Title: IMPA2 (Importin subunit alpha-2) in Arabidopsis thaliana

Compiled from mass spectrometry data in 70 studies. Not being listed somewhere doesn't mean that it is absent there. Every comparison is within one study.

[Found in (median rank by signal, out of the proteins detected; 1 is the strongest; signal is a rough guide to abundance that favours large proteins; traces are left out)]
• cell suspension culture: rank 200 of 4800 (1 study)
• mature pollen: rank 410 of 3700 (1 study)
• cultured cells: rank 500 of 3500 (3 studies, 330 to 570)
• embryo: rank 420 of 1900 (1 study)
• root: rank 740 of 4800 (7 studies, 310 to 3500)
• seed: rank 750 of 4600 (2 studies, 400 to 1100)
• seedling: rank 740 of 3800 (19 studies, middle half 580 to 880)
• leaf epidermis: rank 730 of 3700 (1 study)
• leaf trichomes: rank 380 of 940 (1 study)
• leaf epidermis (Arabidopsis thaliana with Fusarium graminearum): rank 750 of 3600 (1 study)
• dry seed: rank 690 of 2800 (1 study)
• whole plant: rank 960 of 4600 (5 studies, 340 to 1200)
• shoot: rank 950 of 4400 (5 studies, 350 to 3900)
• rosette: rank 820 of 3100 (4 studies, 370 to 1200)
• leaf: rank 880 of 2500 (15 studies, middle half 610 to 1100)
• seedling (Arabidopsis thaliana with Actinacidiphila cocklensis): rank 1200 of 2400 (1 study)
• seedling (Arabidopsis thaliana with Actinacidiphila bryophytorum): rank 1200 of 2400 (1 study)

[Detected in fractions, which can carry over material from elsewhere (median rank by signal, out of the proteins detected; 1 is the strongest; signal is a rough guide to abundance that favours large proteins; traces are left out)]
• cell suspension culture, soluble fraction: rank 97 of 6000 (1 study)
• leaf, ammonium sulfate fraction: rank 150 of 1300 (1 study)
• leaf nuclei, nuclear extract: rank 200 of 1600 (1 study)
• leaf, cell wall: rank 520 of 2300 (1 study)
• cultured cells, clathrin-coated vesicles: rank 670 of 3400 (1 study)
• leaf, membranes: rank 770 of 2600 (1 study)
• chloroplasts: rank 950 of 3700 (1 study)
• seed, monosomes: rank 1300 of 6300 (1 study)
• inflorescence, nuclei-enriched extract: rank 940 of 3200 (1 study)
• seed, polysomes: rank 1400 of 5300 (1 study)

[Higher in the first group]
• rosette leaves of hydroponically grown Arabidopsis thaliana Col-0 plants | simultaneous copper and iron deficiency vs control | 1.7-fold (n=4)
• shoots of 14-day-old Arabidopsis thaliana seedlings grown on MS Gelzan plates | proUBQ10::sfGFP-MfnG (OMY-producing) vs wild type | 1.6-fold (n=3)

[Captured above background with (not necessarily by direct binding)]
• streptavidin pull-downs from biotin-treated 7-day-old Arabidopsis thaliana seedlings | GBPL3-TurboID-3HA pull-down vs wild-type control pull-down | 3.9-fold (n=2)
• anti-GFP pull-downs from three-week-old Arabidopsis thaliana plants | BSH-YFP pull-down vs YFP-only control | 11-fold (n=4)
• anti-GFP pull-downs from nucleus-enriched extracts of 10-day-old Arabidopsis thaliana seedlings | ACINUS-VENUS-TurboID pull-down vs YFP-TurboID control pull-down | 5.8-fold (n=3)